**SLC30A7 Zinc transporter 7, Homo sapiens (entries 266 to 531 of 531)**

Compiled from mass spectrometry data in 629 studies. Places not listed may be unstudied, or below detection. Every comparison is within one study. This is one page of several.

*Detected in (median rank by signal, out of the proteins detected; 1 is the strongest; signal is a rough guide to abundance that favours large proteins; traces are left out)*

- UM-UC-3 cells  #3000 of 5200 (1 study)
- T24 cells  #3200 of 5700 (3 studies, 1200 to 3900)
- A549 cells (Homo sapiens with Human adenovirus C serotype 5)  #3200 of 5600 (1 study)
- pleura  #3100 of 5500 (1 study)
- BT40 cells  #2900 of 4600 (1 study)
- AML cells  #3400 of 6300 (2 studies, 2900 to 3900)
- OV231 cells  #3600 of 7200 (1 study)
- pancreatic tumor  #3700 of 7600 (1 study)
- U-87 MG cells  #3100 of 5400 (2 studies, 1500 to 4800)
- colorectal cancer organoids  #3400 of 6400 (1 study)
- cardiac fibroblasts  #2700 of 3900 (1 study)
- RH36 cells  #2800 of 4300 (1 study)
- induced pluripotent stem cells  #3800 of 7900 (8 studies, middle half 3400 to 4700)
- NT2-D1 cells  #3000 of 4800 (1 study)
- Huh7 cells  #3700 of 7400 (9 studies, middle half 2500 to 4300)
- WaGa cells (Homo sapiens with Merkel cell polyomavirus)  #2700 of 4000 (1 study)
- IGROV1 cells  #3100 of 5200 (1 study)
- iPSC-derived dopaminergic neurons  #4100 of 8800 (1 study)
- HEK293A cells  #2900 of 4400 (1 study)
- iPSC-derived midbrain progenitor cells  #3600 of 6700 (1 study)
- colon organoids  #3800 of 7500 (1 study)
- myotubes  #3000 of 4800 (1 study)
- HAP1 cells  #3700 of 7200 (7 studies, 3000 to 4600)
- intracellular in epithelial cells (Pseudomonas aeruginosa with Homo sapiens)  #2800 of 4200 (1 study)
- kidney cortex  #3400 of 6200 (1 study)
- HCT-15 cells  #3200 of 5400 (1 study)
- SW480 cells  #3800 of 7400 (6 studies, 2000 to 5400)
- HEL cells  #3300 of 5500 (1 study)
- metastatic pancreatic ductal adenocarcinoma tumor  #3700 of 7000 (1 study)
- endothelial cells  #2900 of 4300 (1 study)
- skull  #3200 of 5100 (1 study)
- Flp-In T-REx 293 cells  #4100 of 8300 (1 study)
- iPSC-derived neurons  #3700 of 6900 (5 studies, 1800 to 4400)
- NCI-H1568 cells  #3800 of 7200 (1 study)
- HL-60 cells  #3400 of 5600 (2 studies, 3200 to 3500)
- colon mucosa  #2900 of 4200 (1 study)
- QBI-293 cells  #3800 of 7000 (1 study)
- breast  #3900 of 7300 (1 study)
- KM12C cells  #3700 of 6800 (1 study)
- SH-SY5Y cells  #3900 of 7500 (8 studies, middle half 3600 to 4100)
- Kasumi-1 cells  #3100 of 4500 (1 study)
- HCCLM3 cells  #3500 of 5800 (1 study)
- HEK293T cells  #3700 of 6400 (14 studies, middle half 2500 to 4100)
- ARPE-19 cells  #3700 of 6600 (2 studies, 3400 to 4100)
- H460 cells  #3700 of 6500 (1 study)
- iPSC-derived cardiomyocytes  #3800 of 6500 (3 studies, 3700 to 5300)
- induced neurons  #4400 of 8700 (2 studies, 4100 to 4700)
- K562 cells  #4100 of 7700 (7 studies, 2500 to 4800)
- synovial fibroblasts  #3700 of 6000 (1 study)
- GAMG cells  #4000 of 7000 (2 studies, 3000 to 4900)
- 1321N1 cells  #5000 of 11000 (1 study)
- Panc-1 cells  #4100 of 7500 (4 studies, 3600 to 4900)
- KYSE-270 cells  #4400 of 8300 (1 study)
- SK-N-BE(2) cells (Homo sapiens with Human alphaherpesvirus 3)  #3600 of 5600 (1 study)
- dermal microvascular endothelial cells  #3900 of 6500 (1 study)
- MEL202 R625G-DEG cells  #4300 of 7900 (1 study)
- MCF7 cells  #4300 of 7800 (9 studies, middle half 3800 to 5100)
- EBC-1 cells  #4100 of 7100 (1 study)
- BT-549 cells  #4100 of 7000 (1 study)
- cerebral organoids  #4300 of 7700 (2 studies, 3200 to 5300)
- medulloblastoma  #4300 of 7700 (2 studies, 3700 to 4900)
- mobilized peripheral blood CD34+ cells  #4500 of 8300 (1 study)
- lentoid bodies  #4600 of 8700 (1 study)
- cultured adipocytes  #3800 of 6000 (1 study)
- Huh7 cells (Homo sapiens with MERS coronavirus)  #4100 of 6900 (1 study)
- Huh7 cells (Homo sapiens with Severe acute respiratory syndrome coronavirus 2)  #4300 of 7600 (1 study)
- VCaP cells  #3900 of 6300 (2 studies, 3600 to 4300)
- GP2d cells  #4100 of 6700 (1 study)
- JJN-3 cells  #4600 of 8400 (1 study)
- SW620 cells  #4100 of 6800 (3 studies, 3300 to 5500)
- proximal tubular epithelial cells  #4000 of 6400 (1 study)
- BJ-5ta cells  #4000 of 6400 (1 study)
- pelvis  #3700 of 5400 (1 study)
- LP-1 cells  #4600 of 8100 (1 study)
- A549-ACE2 cells (Homo sapiens with Severe acute respiratory syndrome coronavirus 2)  #4000 of 6300 (1 study)
- vertebra  #3800 of 5700 (1 study)
- RKO cells  #4200 of 6600 (4 studies, 2400 to 4900)
- OECM-1 cells  #4200 of 6700 (1 study)
- kidney tubulointerstitium  #4200 of 6800 (1 study)
- A549-ACE2 cells (Homo sapiens with Severe acute respiratory syndrome-related coronavirus)  #3900 of 5700 (1 study)
- A549-ACE2 cells  #4100 of 6300 (1 study)
- germinal vesicle oocytes  #4000 of 6000 (1 study)
- NCI-H929 cells  #4800 of 8500 (1 study)
- ovarian clear cell carcinoma cells  #4100 of 6100 (1 study)
- bone marrow plasma cells  #4100 of 5900 (1 study)
- KM12 cells  #4400 of 6700 (1 study)
- embryoid bodies  #5200 of 9500 (1 study)
- SK-N-BE(2) cells  #4400 of 6600 (2 studies, 3700 to 5000)
- RCC4 cells  #4300 of 6300 (1 study)
- choroid plexus organoids  #4300 of 6300 (1 study)
- WM239A cells  #4600 of 7200 (1 study)
- 1BR3-hTERT cells  #4700 of 7400 (1 study)
- cultured breast cell line  #4600 of 6900 (1 study)
- MCF7 and T47D cells  #4800 of 7400 (1 study)
- LNCaP AI cells  #4600 of 6700 (1 study)
- Caco-2 cells (Homo sapiens with Severe acute respiratory syndrome coronavirus 2)  #4900 of 7400 (1 study)
- OV81.2 cells  #4800 of 7200 (1 study)
- SNU-C5 cells (Homo sapiens with Escherichia coli)  #5500 of 9100 (1 study)
- SNU-C5 cells  #5100 of 8000 (1 study)
- T-ALL cells  #5000 of 7500 (1 study)
- U937 cells  #5000 of 7300 (1 study)
- LS1034 cells  #5200 of 7900 (1 study)
- TT cells  #5400 of 8100 (1 study)
- NALM-6 cells  #5600 of 8100 (1 study)
- BT-20 cells  #5700 of 8100 (1 study)

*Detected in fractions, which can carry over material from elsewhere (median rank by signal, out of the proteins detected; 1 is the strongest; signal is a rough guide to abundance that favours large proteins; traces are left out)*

- lung, extracellular vesicles  #210 of 1800 (1 study)
- ARPE-19 cells, late endosomes  #320 of 2400 (1 study)
- MRC-5 cells, membranes  #470 of 2800 (1 study)
- ARPE-19 cells, early endosomes  #470 of 2600 (1 study)
- IMR-90 cells, soluble fraction  #800 of 7100 (1 study)
- HEK293T cells, REEP5-positive ER membrane vesicles  #590 of 3700 (1 study)
- MDA-MB-231 cells, membranes  #680 of 4300 (1 study)
- SK-N-BE(2)-C cells, plasma membrane  #730 of 4900 (1 study)
- IMR-90 cells, insoluble fraction  #890 of 7300 (1 study)
- NB-EBC1 cells, plasma membrane  #740 of 5000 (1 study)
- myeloma plasma cells, cell surface  #480 of 2000 (1 study)
- N/TERT keratinocytes, cell surface  #570 of 2800 (1 study)
- rhabdomyosarcoma cells, membranes  #720 of 4500 (1 study)
- SHEP21N cells, membranes  #630 of 3200 (1 study)
- HEK293 cells, exported nanoparticle-condensate complexes  #620 of 2500 (1 study)
- NLF cells, plasma membrane  #820 of 4300 (1 study)
- SK-N-AS cells, plasma membrane  #860 of 4400 (1 study)
- Kelly cells, plasma membrane  #810 of 3400 (1 study)
- IMR-5 cells, plasma membrane  #960 of 4500 (1 study)
- myoblasts, membranes  #780 of 3000 (1 study)
- fibroblasts, mitochondria-enriched membranes  #800 of 3100 (1 study)
- glioblastoma cells, mitochondria-associated membranes  #1300 of 7500 (1 study)
- neuroblastoma xenograft, plasma membrane  #1000 of 4400 (1 study)
- induced pluripotent stem cells, mitochondria-enriched membranes  #980 of 3300 (1 study)
- A549 cells, early endosomes (Homo sapiens with Influenza A virus)  #1500 of 7400 (1 study)
- SH-SY5Y cells, plasma membrane  #1200 of 4600 (1 study)
- U2OS cells, mitochondria-enriched membranes  #1100 of 3900 (1 study)
- foreskin fibroblasts, cytoplasm  #1400 of 5900 (1 study)
- HCT116 cells, nucleus  #1300 of 4700 (1 study)
- NGP cells, plasma membrane  #1400 of 5500 (1 study)
- A549 cells, late endosomes (Homo sapiens with Influenza A virus)  #1800 of 7200 (1 study)

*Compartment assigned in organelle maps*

- golgi apparatus  U2OS cells, liver, HEK293 cells, SGBS adipocytes, THP-1 cells
- Golgi apparatus, including endosome and lysosome  HCC827 cells, MCF7 cells, NCI-H322 cells, U251 cells
- endoplasmic reticulum  MRC-5 cells, fibroblasts

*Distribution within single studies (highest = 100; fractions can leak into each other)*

- thyroid cancer cells 100, central nervous system cancer cell lines 93, upper aerodigestive tract cancer cell lines 71, ovary cancer cell lines 63, down to haematopoietic and lymphoid cancer cell lines 33
- HCC38 cells 100, HCC1419 cells 83, MDA-MB-157 cells 73, SUM149PT cells 64, down to MCF7 cells 42
- SK-MEL-3 cells 100, RPMI-7951 cells 82, A375 cells 68, G-361 cells 58, down to SH-4 cells 41
- BE-13 cells 100, CCRF-CEM cells 80, PEER cells 77, MOLT-16 cells 76, down to 380 cells 36
- SU.86.86 cells 100, KYSE-270 cells 51, TT cells 29, COR-L24 cells 23
- iPSC-derived endothelial cells 100, HUVEC 55, induced pluripotent stem cells 24
- SK-N-AS cells 100, CAL-33 cells 82, HEK293T cells 47, Jurkat cells 39
- SNU-387 cells 100, HepG2 cells 55, HuH-1 cells 54, SNU-182 cells 52, down to PH5CH hepatocytes 24
- A431 cells 100, SK-MEL-2 cells 81, LPS141 cells 54, BLM cells 46, down to K562 cells 9
- SNU-387 cells 100, HepG2 cells 55, HuH-1 cells 54, SNU-182 cells 52, down to PH5CH cells 24
- GIN28 cells 100, astrocytes 67, GIN8 cells 56, GIN31 cells 42
- KURAMOCHI cells 100, CaOV3 cells 85, JHOC-5 cells 76, ES-2 cells 69, down to IGROV1 cells 42
- fractions of HEK293T cells: REEP5-positive ER membrane vesicles 100, microsomes 13, whole 3
- fractions of MDA-MB-231 cells: motile vesicles 100, large extracellular vesicles 65, blebbisomes 53, small extracellular vesicles 14

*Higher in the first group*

- CR-1-31-B (10 nM, 36 h) vs DMSO — human A375 melanoma cells — 2× (n=4)
- osteogenic induction for 14 days vs growth medium (day 0), mock control cells — human ASC/TERT1 adipose-derived mesenchymal stem cells carrying an empty vector — 2× (n=3)
- EBV infection (4 days) vs uninfected — primary B cells isolated from human peripheral blood and cultured — 1.6× (n=3)
- EBV infection (28 days) vs uninfected — primary B cells isolated from human peripheral blood and cultured — 2.4× (n=3)
- triple-negative breast tumor vs matched adjacent non-tumor tissue — surgically resected breast tissue from patients with triple-negative breast cancer — 1.7× (n=9)
- development group (neonates and infants) vs children and adults — brain microvessels isolated from post-mortem human cortex — 2.2× (n=10)
- inflamed Crohn's disease vs non-IBD control — colon mucosa from surgical resections of humans — 1.6× (n=8)
- interferon gamma (600 ng/ml, 48 h) vs DMSO vehicle control — colorectal cancer patient-derived organoid cells expanded in culture — 2.1× (n=3)
- cortical organoids (BrainPhys medium) vs undifferentiated iPSCs — 10-week cortical organoids differentiated from human induced pluripotent stem cells vs human induced pluripotent stem cells (UCLiOO017-A-1 line) — 1.8× (n=3)
- covalent PIN1 inhibitor CL41 vs DMSO — cultured human cells — 1.3× (n=2)
- 14 days of differentiation (PBS) vs undifferentiated — human neural stem cells differentiated in culture for 14 days vs human neural stem cells in culture — 1.8× (n=3)
- CSC-enriched spheroids in serum-free 3D culture vs adherent parental cells in serum-containing medium — human HCT116 colorectal cancer cells — 3.6× (n=3)
- 14 days on 2D polystyrene vs day 0 — CD34-positive hematopoietic stem cells from mobilized peripheral blood of healthy donors, expanded in vitro — 3.3× (n=4)
- 14 days on 3D PDMS scaffolds vs day 0 — CD34-positive hematopoietic stem cells from mobilized peripheral blood of healthy donors, expanded in vitro — 2.6× (n=4)
- serum-free substitute vs fetal bovine serum at seeding, 2 weeks culture — 3D spheroids of primary human hepatocytes — 1.7× (n=4)
- ionizing radiation-induced senescence vs proliferating cells — human hTERT RPE-1 retinal pigment epithelial cells — 1.5× (n=4)
- induced hepatocytes vs iPSCs, both control — induced hepatocytes differentiated from human iPSCs in culture vs human induced pluripotent stem cells — 1.9× (n=5)
- day 7 of neuronal induction vs undifferentiated iPSCs — human iPSC-derived cells carrying doxycycline-inducible NGN2, cultured feeder-free — 2.8× (n=3)
- day 14 of neuronal induction vs undifferentiated iPSCs — human iPSC-derived cells carrying doxycycline-inducible NGN2, cultured feeder-free — 3.3× (n=3)
- lesional vs non-lesional skin of psoriasis patients — laser-microdissected inner epidermis (excluding stratum corneum) of human skin biopsies — 1.7× (n=8)
- iPSC-derived endothelial cells (day 21) vs undifferentiated iPSCs — human iPSC-derived endothelial cells vs human induced pluripotent stem cells — 4.3× (n=3)
- day 17 of differentiation vs day 0 — human induced pluripotent stem cells differentiated into keratinocytes in culture — 2.9× (n=5)
- day 7 of neuronal differentiation vs undifferentiated iPSCs — human KOLF2.1J iPSCs differentiated into neurons in culture — 1.6× (n=5)
- day 17 of differentiation vs day 0 iPSCs — human Ff-I01 iPSCs differentiated into hepatocyte-like cells in 2D culture — 3.3× (n=2)
- day 21 of differentiation vs day 0 iPSCs — human Ff-I01 iPSCs differentiated into hepatocyte-like cells in 2D culture — 4.4× (n=3)
- chronic BRAF-inhibitor resistant vs parental, both DMSO-treated — human K029A melanoma cells — 2.5× (n=3)
- ATP6V1E1 knockdown vs non-targeting control — lysosomes isolated by Lyso-IP from human K562 CRISPRi cells (total lysosomal extract) — 1.8× (n=3)
- severe alcohol-related hepatitis vs healthy liver — RIPA-soluble protein fraction of human liver tissue — 1.9× (n=11)
- severe alcohol-related hepatitis vs alcohol-related cirrhosis — RIPA-soluble protein fraction of human liver tissue — quantified only in Alcoholic hepatitis (n=12)
- 10 nM R1881 vs ethanol vehicle — human LNCaP cells grown in charcoal-stripped serum medium — 1.7× (n=3)
- compound T (48 h) vs DMSO — human LNCaP cells — 1.7× (n=3)
- palbociclib (7 days) vs DMSO, in serum-containing medium — human MDA-MB-231 breast cancer cells — 1.6× (n=2)
- palbociclib (7 days) vs DMSO, serum-free medium for the last 24 h — human MDA-MB-231 breast cancer cells — 1.6× (n=3)
- IGF1 supplementation vs none, day 10 of differentiation — primary human myotubes differentiated in culture from skeletal muscle myoblasts in serum-free medium — 1.6× (n=4)
- doxycycline-induced CDS2 knockout vs DMSO vehicle — human OMM2.5 uveal melanoma cells expressing Cas9 with a doxycycline-inducible CDS2 sgRNA — 1.4× (n=3)
- vvDD-IL2 vaccinia virus infection vs mock — human PANC-1 pancreatic carcinoma cells — 1.5× (n=4)
- long-term zinc treatment vs untreated — human PC-3 prostate cancer cells — 1.7× (n=3)
- compound T (48 h) vs DMSO — human PC3 cells — 1.9× (n=3)
- CTCF degradation by IAA (48 h) vs untreated — human SEM B-cell acute lymphoblastic leukemia cells carrying an auxin-inducible degron on CTCF — 1.4× (n=3)
- 10 µM TBBPA vs DMSO (8 days) — in vitro differentiated human SGBS adipocytes — 1.9× (n=4)
- heterozygous USP7 knockout vs wild type, undifferentiated — human SH-SY5Y neuroblastoma cells — 1.7× (n=3)
- retinoic acid in 10% FBS for 6 days vs undifferentiated — human SH-SY5Y neuroblastoma cells — 2.4× (n=3)
- retinoic acid then retinoic acid plus TPA in 10% FBS for 6 days vs undifferentiated — human SH-SY5Y neuroblastoma cells — 1.8× (n=3)
- differentiation for 10 days vs undifferentiated, wild type — human SH-SY5Y neuroblastoma cells — 2.1× (n=3)
- MVA infection (12 h) vs mock-infected (12 h) — PMA-differentiated human THP-1 macrophages — 1.4× (n=2)
- MVA infection with cytosine arabinoside (12 h) vs mock-infected (12 h) — PMA-differentiated human THP-1 macrophages — 1.3× (n=2)
- PMA-differentiated M0 macrophages vs undifferentiated THP-1 monocytes — PMA-differentiated human THP-1 macrophages vs human THP-1 cells — 3.4× (n=3)

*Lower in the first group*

- 3D culture vs 2D culture — human C3A hepatocellular carcinoma cells — 1.6× (n=3)
- doxycycline-induced EWSR1-FLI1 knockdown vs untreated — human CHLA-10 Ewing sarcoma cells with doxycycline-inducible EWSR1-FLI1 shRNA — 1.6× (n=3)
- orthochromatic stage vs polychromatophilic stage — FACS-sorted erythroid cells from in vitro differentiation of human CD34+ hematopoietic stem and progenitor cells — quantified only in Poly (n=4)
- IQGAP1 knockout vs parental — human HFE145 gastric epithelial cells — 1.9× (n=4)
- 25 µM mitragynine (24 h) vs DMSO vehicle — human HT-29 colorectal adenocarcinoma cells — 2.7× (n=5)
- 50 µM mitragynine (24 h) vs DMSO vehicle — human HT-29 colorectal adenocarcinoma cells — 1.9× (n=5)
- day 12 vs day 0 of neuronal differentiation — H9 human embryonic stem cells differentiating into induced neurons by NGN2 induction — 1.5× (n=2)
- iPSC 201B7 vs parental dermal fibroblasts — human induced pluripotent stem cells 201B7 vs human dermal fibroblasts HDF1388 in culture — 2.4× (n=3)
- day 60 vs day 5 of maturation, wild type — human iPSC-derived cardiomyocytes — 3.4× (n=3)
- differentiation day 2 (48 h) vs proliferating myoblasts (day -1) — immortalized human KM155C25 skeletal muscle satellite cells — 1.3× (n=3)
- differentiation day 3 (72 h) vs proliferating myoblasts (day -1) — immortalized human KM155C25 skeletal muscle satellite cells — 1.4× (n=3)
- differentiation day 4 (96 h) vs proliferating myoblasts (day -1) — immortalized human KM155C25 skeletal muscle satellite cells — 1.4× (n=3)
- day 10 vs day 1 of differentiation, without IGF1 — primary human myotubes differentiated in culture from skeletal muscle myoblasts in serum-free medium — 2.5× (n=4)
- MEK inhibitor (72 h) vs DMSO — human high-grade serous ovarian cancer cells — quantified only in DMSO (n=3)
- day 8 vs day 0 of neuronal induction, 2D culture — human ReNcell neural stem cells differentiated into neurons — 1.5× (n=2)
- doxycycline-induced EWSR1-FLI1 knockdown vs untreated — human RH-1 Ewing sarcoma cells with doxycycline-inducible EWSR1-FLI1 shRNA — 1.8× (n=3)
- differentiated vs undifferentiated, wild type — human SH-SY5Y neuroblastoma cells — 1.6× (n=3)
- MPP8 knockout vs non-targeting control — human SK-N-BE2 neuroblastoma cells expressing Cas9 — quantified only in NTC control (n=3)
- Pladienolide B (1.5 nM, 48 h) vs untreated — human SW620 colorectal adenocarcinoma cells — 1.4× (n=3)
- temozolomide for 6 days vs untreated — human U251 glioblastoma cells under continuous temozolomide treatment — 4.1× (n=5)
- temozolomide for 10 days vs untreated — human U251 glioblastoma cells under continuous temozolomide treatment — 2.1× (n=5)
- reconditioning with whole blood vs decellularized — tissue-engineered human veins — 1.8× (n=15)
- TA shRNA knockdown vs wild type (10 days) — human WaGa Merkel cell carcinoma cells — 1.9× (n=3)

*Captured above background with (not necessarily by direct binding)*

- FLAG-SPSB1 pull-down vs empty vector pull-down — anti-FLAG pull-downs from human 293FT cells — 7.1× (n=4)
- HA-SARS-CoV NSP6 pull-down vs control pull-down — anti-HA pull-downs from human A549 cells expressing HA-tagged viral proteins — quantified only in SARS NSP6 (n=4)
- HA-SARS-CoV-2 NSP6 pull-down vs control pull-down — anti-HA pull-downs from human A549 cells expressing HA-tagged viral proteins — quantified only in SARS2 NSP6 (n=4)
- FLAG-PLIN5 pull-down vs FLAG-β-Gal pull-down — anti-FLAG pull-downs from human AC16 cardiomyocytes — quantified only in PLIN5 wt IP (n=3)
- FLAG-PLIN5(Δ461-463) pull-down vs FLAG-β-Gal pull-down — anti-FLAG pull-downs from human AC16 cardiomyocytes — quantified only in PLIN5 Δ461-463 IP (n=3)
- x-alk-IAA probe with UV vs without UV — neutravidin pull-downs of clicked probe-labeled proteins from human epithelial cancer cells — 5.8× (n=4)
- Kir2.1 Δ314-315 mutant BioID vs transmembrane control BioID — BirA*-FLAG bait BioID streptavidin pull-downs from human Flp-In T-REx 293 cells — 3.5× (n=3)
- GFP-METTL9 pull-down vs GFP alone — GFP-Trap pull-downs from human HEK-293 T-REx Flp-In cells — quantified only in GFP-METTL9 (n=3)
- SLC6A8 wild-type pull-down vs GFP alone — Strep-Tactin pull-downs from human HEK293 Jump-In cells expressing Strep-HA tagged bait — quantified only in SLC6A8 WT (n=2)
- TurboID-NUDT5 vs TurboID-GFP — streptavidin pull-downs from human HEK293 Flp-In cells expressing doxycycline-induced TurboID-NUDT5, grown with adenosine and biotin vs streptavidin pull-downs from human HEK293 Flp-In cells expressing doxycycline-induced TurboID-GFP, grown with adenosine and biotin — 2.4× (n=3)
- APEX2-SEC31A vs APEX2 alone, in TECPR2 mutant cells — human 293T cells expressing APEX2 alone or APEX2-tagged ER exit site components — quantified only in MUT SEC31A (n=4)
- TMEM192-3xHA vs TMEM192-2xFLAG IP, in parental cells — lysosome immunoprecipitations from human 293T cells expressing tagged TMEM192 — 6.8× (n=4)
- TMEM192-3xHA vs TMEM192-2xFLAG IP, in TECPR2 mutant cells — lysosome immunoprecipitations from human 293T cells expressing tagged TMEM192 — 5.1× (n=4)
- ARL6IP1 homodimer (V1-ARL6IP1/V2-ARL6IP1) pull-down vs Venus control — GFP-Trap pull-downs from human HEK293T cells transiently expressing split-Venus constructs — 2.4× (n=3)
- ARL6IP1-FAM134B heterodimer (V1-ARL6IP1/V2-FAM134B) pull-down vs Venus control — GFP-Trap pull-downs from human HEK293T cells transiently expressing split-Venus constructs — 5.4× (n=3)
- FAM134C homodimer pull-down vs Venus fragments alone — anti-GFP pull-downs from human HEK293T cells transiently expressing split-Venus fragments — quantified only in FAM134C homodimer (n=3)
- FAM134B BiCAP pull-down vs control vector pull-down — anti-GFP BiCAP pull-downs from human HEK293T cells co-expressing V1 and V2 constructs — 26× (n=3)
- FAM134B BiCAP pull-down vs control vector pull-down, both with Torin 1 — anti-GFP BiCAP pull-downs from human HEK293T cells co-expressing V1 and V2 constructs — 39× (n=3)
- SFB-FAM134B pull-down vs SFB-empty pull-down, both with non-targeting siRNA — pull-downs of SFB-tagged proteins from human HEK293T cells — quantified only in FAM134B NT (n=3)
- PLD3-FLAG pull-down vs untagged PLD3 control — anti-FLAG pull-downs from human HEK293T cells co-expressing PLD3 and FICD — 17× (n=3)
- split BirA* at lipid droplet-mitochondria contacts vs untransduced cells — streptavidin pull-downs from human HepG2 cells — quantified only in split BirA* (n=4)
- mEGFP-SEC22B pull-down vs mEGFP alone pull-down — GFP-Trap pull-downs from lentivirally transduced human HUVECs — quantified only in SEC22B-GFP (n=3)
- HILPDA-TurboID pull-down vs NES-TurboID pull-down — streptavidin pull-downs from human RCC4 clear cell renal carcinoma cells expressing TurboID fusions — quantified only in HILPDA bait (n=2)
- HA-FLAG-CCNF pull-down vs HA-FLAG-TBC1D7 pull-down — anti-HA pull-downs from human SH-SY5Y cells stably expressing HA-FLAG-tagged proteins — quantified only in CCNF bait (n=3)
- probe 1 vs Navtemadlin alone without probe — streptavidin-enriched proteins from human SJSA-1 cells photo-crosslinked with clickable probes — quantified only in Probe 1 (n=4)
- probe 2 vs Navtemadlin alone without probe — streptavidin-enriched proteins from human SJSA-1 cells photo-crosslinked with clickable probes — quantified only in Probe 2 (n=4)
- OB-b3 probe (1 µM) vs null probe (20 µM) — biotin-azide Neutravidin pull-downs of photo-crosslinked probe-labelled proteins from human SJSA-1 cells — quantified only in OB-b3 probe (n=4)
- OP-1 probe (10 µM) vs null probe (20 µM) — biotin-azide Neutravidin pull-downs of photo-crosslinked probe-labelled proteins from human SJSA-1 cells — quantified only in OP-1 probe (n=4)
- PP-2 probe (5 µM) vs null probe (20 µM) — biotin-azide Neutravidin pull-downs of photo-crosslinked probe-labelled proteins from human SJSA-1 cells — quantified only in PP-2 probe (n=4)
- OB-b3 probe vs parent compound OB-b alone — streptavidin-type (NeutrAvidin) enrichment of probe-labelled proteins from human SJSA-1 cells — quantified only in probe (n=4)
- probe PP-2 vs parent compound without probe — biotin-neutravidin enrichments of photo-crosslinked, clicked proteins from human SJSA-1 osteosarcoma cells — quantified only in probe (n=4)
- GFP-FAM134B pull-down vs GFP alone — anti-GFP pull-downs from human U2OS cells — 10× (n=3)
- Rab3b-APEX2 pull-down vs NES-APEX2 pull-down — streptavidin pull-downs of biotinylated proteins from human umbilical vein endothelial cells (HUVEC) — 2.1× (n=3)

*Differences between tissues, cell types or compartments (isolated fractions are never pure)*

- membrane/organelle fraction vs cytosol, resting cells — Homo sapiens CD4+ T cells — 3.2× higher (n=3)
- nuclear vs cytoplasmic fraction, mock-infected — Homo sapiens foreskin fibroblasts — 2.3× lower (n=3)
- microsomes vs cell lysate — human HEK293T cells expressing cleavable epitope-tagged REEP5 — 3.4× higher (n=3)
- HepG2 cells vs PH5CH hepatocytes — Homo sapiens — 2.2× higher (n=3)
- HUVECs vs iPSCs — Homo sapiens — 2.2× higher (n=3)
- KURAMOCHI vs OVSAHO cells — Homo sapiens — 1.7× higher (n=6)
- liver sinusoidal endothelial cells vs hepatocytes — Homo sapiens — 1.8× lower (n=3)
- MoVes vs small EVs — extracellular vesicles from human MDA-MB-231 breast cancer cells — 7.3× higher (n=3)
- nucleus vs whole cell input — human neural stem cells — 2× lower (n=4)
- nucleus vs cytosol — human neural stem cells — 1.6× lower (n=4)